# Trafficking protein particle complex subunit 13 (LOC100787614), Glycine max

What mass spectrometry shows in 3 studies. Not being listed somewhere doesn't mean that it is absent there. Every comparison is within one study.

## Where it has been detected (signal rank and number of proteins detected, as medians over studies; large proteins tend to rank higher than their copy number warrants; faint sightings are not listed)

  seed: rank 2000 of 3500 (1 study)
  root: rank 2700 of 5500 (1 study)
  leaf: rank 5000 of 7200 (1 study)